**Inositol monophosphatase 1 (Impa1), Mus musculus (entries 1 to 239 of 479)**

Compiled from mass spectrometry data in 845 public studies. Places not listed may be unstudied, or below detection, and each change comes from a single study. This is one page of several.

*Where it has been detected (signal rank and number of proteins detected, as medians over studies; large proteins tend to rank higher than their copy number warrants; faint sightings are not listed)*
- nucleus pulposus; rank 110 of 4300 (1 study)
- midbrain; rank 150 of 5100 (1 study)
- sperm; rank 180 of 4200 (3 studies, 160 to 600)
- brain interstitial fluid; rank 79 of 510 (1 study)
- lung adenocarcinoma cells; rank 270 of 5500 (1 study)
- olfactory bulb; rank 230 of 3600 (3 studies, 66 to 340)
- thoracic aorta; rank 350 of 7900 (1 study)
- spleen T cells; rank 280 of 3300 (1 study)
- peritoneal mast cells; rank 330 of 4700 (1 study)
- testis; rank 350 of 5200 (9 studies, middle half 330 to 460)
- neuroblastoma tumor; rank 450 of 8200 (2 studies, 340 to 570)
- frontal cortex; rank 330 of 4200 (3 studies, 78 to 670)
- spleen B cells; rank 410 of 5900 (2 studies, 390 to 430)
- thymus; rank 470 of 7800 (3 studies, 450 to 680)
- cone photoreceptors; rank 190 of 1100 (1 study)
- neural retina; rank 470 of 6200 (2 studies, 320 to 620)
- large intestine; rank 510 of 7300 (1 study)
- lung neutrophils; rank 390 of 4000 (2 studies, 270 to 510)
- natural killer cells; rank 410 of 4600 (2 studies, 320 to 510)
- iKras PDAC cells; rank 440 of 5100 (1 study)
- spinal cord; rank 350 of 3300 (6 studies, 190 to 870)
- marginal zone B cells; rank 440 of 4900 (1 study)
- splenic marginal zone B cells; rank 440 of 4900 (1 study)
- leukemia stem cells; rank 500 of 6100 (2 studies, 350 to 640)
- microglia; rank 480 of 5600 (10 studies, middle half 420 to 840)
- striatum; rank 440 of 4700 (11 studies, middle half 320 to 840)
- γδT17 cells; rank 500 of 6100 (1 study)
- glomeruli; rank 640 of 9700 (1 study)
- pancreatic islets; rank 480 of 5500 (7 studies, 270 to 930)
- spleen; rank 520 of 6100 (13 studies, middle half 420 to 790)
- tenocytes; rank 540 of 6200 (1 study)
- gonadal adipose tissue; rank 550 of 6400 (1 study)
- retina; rank 380 of 3000 (16 studies, middle half 290 to 570)
- cerebellum; rank 410 of 3500 (12 studies, middle half 370 to 550)
- cortex; rank 400 of 3400 (4 studies, 200 to 580)
- naive CD8+ T cells; rank 480 of 4700 (2 studies, 320 to 640)
- activated B cells; rank 620 of 7800 (2 studies, 530 to 710)
- forebrain excitatory neurons; rank 480 of 4700 (1 study)
- ventral tegmental area; rank 400 of 3200 (1 study)
- splenic red pulp macrophages; rank 580 of 6400 (1 study)
- rod photoreceptors; rank 230 of 1100 (1 study)
- reticulocytes; rank 320 of 2000 (1 study)
- stomach; rank 640 of 7700 (3 studies, 390 to 730)
- pancreatic cancer cells; rank 620 of 7100 (1 study)
- aorta; rank 390 of 2800 (6 studies, 300 to 460)
- jejunum; rank 500 of 4500 (4 studies, 230 to 600)
- subcutaneous adipose tissue; rank 600 of 6200 (2 studies, 400 to 800)
- pancreatic beta cells; rank 400 of 2700 (2 studies, 210 to 590)
- astrocytes; rank 630 of 6800 (2 studies, 520 to 750)
- MIN6 cells; rank 580 of 5600 (2 studies, 190 to 960)
- Paneth cells; rank 520 of 4600 (1 study)
- forearm bone; rank 620 of 6400 (1 study)
- hippocampus; rank 490 of 4100 (48 studies, middle half 370 to 650)
- subcutaneous white adipose tissue; rank 600 of 6100 (3 studies, 440 to 800)
- reprogrammed hepatocytes; rank 480 of 3800 (1 study)
- sciatic nerve; rank 620 of 6400 (5 studies, 470 to 1600)
- thalamus; rank 560 of 5200 (2 studies, 540 to 590)
- blood basophils; rank 480 of 3700 (1 study)
- visceral adipose tissue; rank 620 of 6300 (2 studies, 350 to 900)
- Paneth cells (Mus musculus with Salmonella enterica); rank 540 of 4600 (1 study)
- bone marrow neutrophils; rank 490 of 3700 (4 studies, 320 to 610)
- peritoneal exudate cells; rank 560 of 4700 (1 study)
- calvaria; rank 550 of 4600 (1 study)
- podocytes; rank 600 of 5500 (2 studies, 370 to 840)
- pelvis; rank 640 of 6100 (1 study)
- forebrain; rank 560 of 4700 (2 studies, 470 to 650)
- cortical cultures; rank 540 of 4200 (1 study)
- small intestine; rank 640 of 6000 (2 studies, 460 to 820)
- CGR8 cells; rank 640 of 6000 (1 study)
- cardiac outflow tract; rank 660 of 6200 (1 study)
- CD4+ T cells; rank 660 of 6100 (9 studies, middle half 470 to 750)
- brain; rank 560 of 4400 (46 studies, middle half 450 to 790)
- adipose tissue; rank 690 of 6500 (1 study)
- AML cells; rank 640 of 5600 (1 study)
- IMG microglial cells; rank 750 of 7700 (2 studies, 570 to 940)
- C2C12 cells; rank 730 of 7200 (1 study)
- preosteoclasts; rank 640 of 5600 (1 study)
- corpus callosum; rank 620 of 5100 (2 studies, 440 to 800)
- right atrium; rank 640 of 5500 (2 studies, 610 to 680)
- naive CD4+ T cells; rank 510 of 3500 (4 studies, 490 to 1100)
- embryonic cerebral cortex; rank 690 of 6200 (2 studies, 470 to 920)
- cerebral cortex; rank 590 of 4400 (16 studies, middle half 450 to 700)
- hypothalamus; rank 570 of 3900 (9 studies, middle half 330 to 670)
- saliva; rank 480 of 2700 (1 study)
- CD8+ T cells; rank 740 of 6500 (15 studies, middle half 600 to 1000)
- rectus femoris muscle; rank 480 of 2700 (1 study)
- cochlea; rank 330 of 1300 (1 study)
- round spermatids; rank 730 of 6100 (2 studies, 660 to 800)
- cortical cultures (Mus musculus with Human alphaherpesvirus 1); rank 600 of 4100 (1 study)
- cultured microglia; rank 790 of 7000 (1 study)
- left atrium; rank 690 of 5300 (2 studies, 650 to 730)
- femur; rank 580 of 3700 (2 studies, 500 to 660)
- kidney glomerulus; rank 900 of 8800 (1 study)
- inhibitory forebrain neurons; rank 590 of 3800 (1 study)
- GT1-7 cells; rank 590 of 3700 (1 study)
- AML12 cells; rank 620 of 4100 (3 studies, 520 to 1000)
- mini-oocytes; rank 760 of 6000 (1 study)
- peritoneal macrophages; rank 810 of 6800 (1 study)
- brainstem; rank 700 of 5000 (2 studies, 560 to 840)
- EpH4 cells; rank 420 of 1800 (1 study)
- lens fiber cells; rank 480 of 2300 (1 study)
- B16 cells; rank 750 of 5600 (1 study)
- pancreatic epithelial cells; rank 740 of 5400 (1 study)
- cancer-associated fibroblasts; rank 750 of 5500 (1 study)
- bone marrow pro/pre-B cells; rank 650 of 4200 (1 study)
- LLC cells; rank 750 of 5500 (1 study)
- prefrontal cortex; rank 770 of 5600 (4 studies, 440 to 1000)
- hematopoietic stem cells; rank 400 of 1500 (3 studies, 340 to 590)
- MutuDC cells; rank 830 of 6400 (1 study)
- medial prefrontal cortex; rank 510 of 2400 (1 study)
- lymph node T cells; rank 880 of 7000 (1 study)
- T cells; rank 740 of 5100 (4 studies, 400 to 910)
- small cell lung cancer cells; rank 800 of 5700 (1 study)
- blood myeloid cells; rank 820 of 6000 (1 study)
- activated splenocytes; rank 750 of 5000 (1 study)
- blood progenitor cells; rank 960 of 8300 (1 study)
- activated T cells; rank 510 of 2300 (1 study)
- pluripotent stem cells; rank 890 of 7000 (1 study)
- intestine; rank 830 of 6000 (4 studies, 320 to 1600)
- epididymal white adipose tissue; rank 740 of 4800 (5 studies, 480 to 1200)
- B cells; rank 840 of 6000 (3 studies, 320 to 1500)
- mIMCD-3 cells; rank 770 of 5100 (2 studies, 580 to 960)
- ovary; rank 900 of 6900 (2 studies, 650 to 1200)
- bone marrow; rank 730 of 4400 (4 studies, 440 to 890)
- cortical thymic epithelial cells; rank 600 of 2900 (1 study)
- preMegE bone marrow progenitors; rank 720 of 4200 (1 study)
- pancreatic cancer organoids; rank 790 of 5100 (1 study)
- ileum; rank 680 of 3800 (2 studies, 380 to 990)
- gastric epithelial cells; rank 730 of 4400 (1 study)
- seminal vesicle; rank 260 of 560 (1 study)
- lung; rank 790 of 5000 (21 studies, middle half 590 to 1200)
- motor cortex; rank 510 of 2100 (1 study)
- liver sinusoidal endothelial cells; rank 900 of 6500 (1 study)
- splenic CD4+ T cells; rank 460 of 1700 (1 study)
- prostate; rank 630 of 3100 (2 studies, 600 to 650)
- paw skin; rank 950 of 6900 (2 studies, 940 to 950)
- neural progenitor cells; rank 790 of 4600 (2 studies, 660 to 910)
- aortic root; rank 570 of 2400 (1 study)
- NCU10K cells; rank 700 of 3600 (1 study)
- RAW264.7 cells (Mus musculus with Streptococcus suis); rank 620 of 2800 (1 study)
- cardiomyocytes; rank 730 of 3900 (2 studies, 530 to 930)
- nucleus accumbens; rank 480 of 1700 (4 studies, 270 to 1000)
- proximal colon; rank 900 of 5900 (1 study)
- dorsal root ganglion; rank 1000 of 7900 (3 studies, 810 to 1100)
- B16-F10 cells; rank 1000 of 7400 (1 study)
- Ba/F3 cells; rank 840 of 4900 (3 studies, 820 to 1300)
- neocortex; rank 860 of 5100 (1 study)
- cortical neurons; rank 830 of 4900 (9 studies, middle half 660 to 1600)
- plantaris muscle; rank 210 of 300 (1 study)
- lineage-negative bone marrow cells; rank 770 of 4000 (1 study)
- head; rank 920 of 5800 (1 study)
- glomerulus; rank 870 of 5100 (4 studies, 850 to 900)
- lung tumor-derived cells; rank 520 of 1800 (1 study)
- RAW264.7 cells; rank 890 of 5100 (4 studies, 720 to 1300)
- LM3 cells; rank 960 of 5800 (1 study)
- myeloid-derived suppressor cells; rank 230 of 340 (1 study)
- cytotoxic T cells; rank 1000 of 6600 (5 studies, 830 to 1100)
- synovial fluid; rank 560 of 2000 (1 study)
- preCFU-E bone marrow progenitors; rank 850 of 4400 (1 study)
- J774A.1 cells; rank 1000 of 5900 (1 study)
- left ventricle; rank 890 of 4700 (6 studies, 580 to 1100)
- colonic mucus; rank 510 of 1500 (1 study)
- bronchoalveolar lavage fluid; rank 560 of 1900 (2 studies, 430 to 700)
- distal colon; rank 1000 of 6000 (1 study)
- kidney tubules; rank 1000 of 6100 (2 studies, 930 to 1100)
- gastrocnemius muscle; rank 730 of 3100 (6 studies, 600 to 900)
- skeletal muscle; rank 760 of 3300 (15 studies, middle half 610 to 980)
- cecum; rank 870 of 4200 (1 study)
- posterior presomitic mesoderm; rank 1100 of 7400 (1 study)
- hippocampal CA pyramidal cell layer; rank 820 of 3800 (1 study)
- right ventricle; rank 930 of 4800 (4 studies, 770 to 1000)
- glomerular endothelial cells; rank 850 of 4000 (1 study)
- NIH-3T3 cells; rank 940 of 4900 (7 studies, 760 to 1800)
- colon; rank 780 of 3300 (12 studies, middle half 690 to 950)
- bone marrow monocytes; rank 860 of 4100 (1 study)
- cortico-hippocampal neurons; rank 840 of 3800 (1 study)
- ventral mesencephalon; rank 520 of 1500 (1 study)
- CLU177 cells; rank 880 of 4100 (1 study)
- spinal cord macrophages; rank 1300 of 8400 (1 study)
- somites; rank 1200 of 7500 (1 study)
- anterior presomitic mesoderm; rank 1200 of 7500 (1 study)
- brown adipose tissue; rank 860 of 3800 (12 studies, middle half 760 to 1100)
- pre-B cells; rank 760 of 3000 (2 studies, 370 to 1200)
- osteoclasts; rank 820 of 3400 (1 study)
- soleus muscle; rank 940 of 4500 (6 studies, 430 to 1200)
- bEnd.3 cells; rank 1000 of 5300 (2 studies, 660 to 1400)
- embryonic fibroblasts; rank 1000 of 5000 (25 studies, middle half 780 to 1400)
- cortical GFP-negative cells; rank 890 of 3900 (2 studies, 800 to 980)
- caudate putamen; rank 540 of 1500 (1 study)
- circle of Willis; rank 900 of 4000 (1 study)
- dentate gyrus granule cell layer; rank 870 of 3700 (1 study)
- cortical astrocytes; rank 880 of 3900 (2 studies, 790 to 980)
- granulosa cells; rank 800 of 3200 (1 study)
- hippocampal neurons; rank 1200 of 7300 (2 studies, 440 to 2000)
- induced regulatory T cells; rank 870 of 3800 (1 study)
- quadriceps muscle; rank 800 of 3100 (3 studies, 670 to 1300)
- mammary tumor cells; rank 750 of 2800 (2 studies, 670 to 840)
- type II pneumocytes; rank 580 of 1600 (1 study)
- MEF cells; rank 1000 of 5100 (1 study)
- colon (Mus musculus with Citrobacter rodentium); rank 990 of 4700 (1 study)
- small intestine epithelium; rank 940 of 4200 (2 studies, 820 to 1100)
- medial forebrain bundle; rank 560 of 1500 (1 study)
- pancreas; rank 1200 of 7000 (3 studies, 1200 to 1300)
- gastruloids; rank 1000 of 5000 (1 study)
- kidney; rank 1000 of 5100 (26 studies, middle half 810 to 1200)
- retinal progenitor cells; rank 1000 of 4700 (1 study)
- muscle stem cells; rank 1100 of 5900 (2 studies, 560 to 1700)
- pancreatic ductal adenocarcinoma xenograft (Homo sapiens with Mus musculus); rank 780 of 2800 (1 study)
- alveolar type 2 cells; rank 910 of 3700 (1 study)
- Purkinje cells; rank 760 of 2600 (1 study)
- brain endothelial cells; rank 980 of 4300 (5 studies, 330 to 1300)
- RIL-175 cells; rank 650 of 1900 (1 study)
- NSC-34 cells; rank 1200 of 6300 (1 study)
- ear dermis; rank 670 of 2000 (1 study)
- calvarial osteoblasts; rank 1000 of 4800 (1 study)
- embryo head; rank 1300 of 7400 (1 study)
- Th2 cells; rank 1300 of 7200 (2 studies, 1200 to 1400)
- lung tumor; rank 1100 of 5000 (2 studies, 1000 to 1100)
- bone marrow-derived macrophages (Mus musculus with Mycobacterium avium); rank 700 of 2100 (1 study)
- Hepa 1-6 cells; rank 1200 of 6100 (2 studies, 800 to 1600)
- macrophages; rank 1100 of 5500 (2 studies, 1000 to 1200)
- immortalized macrophages; rank 900 of 3400 (2 studies, 740 to 1100)
- gonadal white adipocytes; rank 1300 of 7600 (1 study)
- superior mesenteric artery; rank 760 of 2400 (1 study)
- cultured hippocampal neurons; rank 1000 of 4400 (1 study)
- CT26 cells; rank 720 of 2100 (1 study)
- alveolar macrophages; rank 990 of 4000 (1 study)
- spinal cord neural stem cells; rank 1200 of 5400 (1 study)
- liver endothelial cells; rank 1000 of 4100 (1 study)
- C2C12 myotubes; rank 970 of 3700 (4 studies, 620 to 3600)
- primary neurons; rank 1500 of 9200 (1 study)
- intestinal organoids; rank 1100 of 4600 (3 studies, 530 to 1100)
- cerebrospinal fluid; rank 690 of 1800 (5 studies, 450 to 750)
- back skin dermis; rank 700 of 1900 (1 study)
- hematopoietic progenitor cells; rank 1300 of 6600 (1 study)
- T-cell blasts; rank 1000 of 4100 (1 study)
- kidney (Mus musculus with Mouse kidney parvovirus); rank 740 of 2100 (1 study)
- hippocampal slice culture; rank 690 of 1800 (1 study)
- 3T3-L1 adipocytes; rank 890 of 3000 (1 study)